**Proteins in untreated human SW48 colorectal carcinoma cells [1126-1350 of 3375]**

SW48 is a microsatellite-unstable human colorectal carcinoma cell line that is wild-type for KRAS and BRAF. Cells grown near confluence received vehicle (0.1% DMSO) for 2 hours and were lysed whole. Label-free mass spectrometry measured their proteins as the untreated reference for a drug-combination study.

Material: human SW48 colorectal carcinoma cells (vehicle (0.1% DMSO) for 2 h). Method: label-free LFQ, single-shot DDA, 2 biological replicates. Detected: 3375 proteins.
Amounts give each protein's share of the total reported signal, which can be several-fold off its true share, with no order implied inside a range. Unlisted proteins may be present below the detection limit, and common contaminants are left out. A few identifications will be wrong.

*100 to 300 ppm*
• ABCF2
• ACO1
• AHCYL1
• AP2A1
• AP2M1
• ARHGAP1
• BAG2
• BCAT2
• BOLA2
• CARHSP1
• CHMP4B
• DCPS
• DYNC1LI1
• DYNLL1
• EEA1
• FAM98B
• FARSA
• GAR1
• GRB2
• GTF2F2
• HEXB
• PAPSS1
• PCK2
• PDCD6
• PFDN2
• PMPCA
• POLR2H
• PPIH
• PTPA
• SAR1A
• SBDS
• SHMT1
• SNRPA
• SNX6
• SQSTM1
• TBL3
• THUMPD1
• TKFC
• TNKS1BP1
• TOMM34
• UCHL5
• WDR12
• ZC3H14

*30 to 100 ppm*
• ACBD3
• ACTL6A
• ADNP
• ADSL
• AIMP2
• AKAP8
• AKR1C3
• AKR7A2
• ALDOC
• AP1B1
• ARL8A
• ATL3
• ATP2B1
• BLVRA
• BOP1
• BPNT1
• CARS1
• CBFB
• CCDC124
• CCDC6
• CD2AP
• CEBPZ
• CELF1
• CFL2
• CLIC4
• CMBL
• CMPK1
• COPS3
• COPS5
• COPS6
• COPZ1
• COTL1
• CPSF7
• CRIP2
• CRK
• CSNK2B
• CSTB
• CSTF1
• CSTF2
• CTSZ
• CYB5R3
• DDX27
• DDX47
• DENR
• DFFA
• DHX30
• DNAJB1
• DYNLRB1/DYNLRB2
• EDF1
• EEF1E1
• EFHD2
• EIF2B1
• EML4
• FKBP5
• FTSJ3
• FXR1
• GDI1
• GEMIN5
• GET3
• GGH
• GLS
• GMFB
• HP1BP3
• IDH3A
• IL18
• IMPDH1
• INF2
• IPO4
• ITPA
• KTN1
• LIG1
• LIN7C/LIN7A
• LMAN2
• LSM3
• LSM4
• LSM6
• LUC7L3
• MCTS1
• ME1
• ME2
• MRPL12
• MRPL13
• MRPL15
• MRPS22
• MSH2
• MT-CO2
• MTHFD2
• MYCBP
• NAE1
• NAPA
• NAXE
• NCKAP1
• NDUFA8
• NHP2
• NMT1
• NNT
• NOC2L
• NOP16
• NPC2
• NUCB1
• NUP98
• PDE12
• PDLIM1
• PDS5A
• PDXDC1
• PEPD
• PHF6
• PIN1
• PITRM1
• POLR1A
• POLR1C
• POLR2B
• PPAT
• PPP1R12A
• PPP1R8
• PPP4R2
• PRPF40A
• PRRC2C
• PSMB8
• PSMD5
• PTPN11
• PYM1
• RANBP3
• RBM17
• RBM22
• RFC2
• RFC4
• RNF40
• RPS6KA3
• RTN3
• S100A2
• SART1
• SEC61A1
• SF3B6
• SH3GL1
• SLC25A13
• SLK
• SMAP
• SMC2
• SMCHD1
• SMS
• SON
• SPINT1
• SRPK1
• SRRM1
• ST14
• STAU1
• SUPT6H
• SYAP1
• TBL1XR1
• TBRG4
• TIAL1
• TM9SF2
• TOMM22
• TOMM40
• TOP1
• TOP2A
• TPD52
• TUBB3
• TWF2
• TXNDC17
• UBA6
• UBE2O
• UFL1
• UHRF1
• UMPS
• UNC45A
• UQCRFS1/UQCRFS1P1
• USP10
• USP9X
• VAPA
• VTA1
• WBP11
• WDR36
• WDR43
• WDR5
• XPO5
• YBX3
• YLPM1
• YTHDF2
• ZC3HAV1
• ZNF185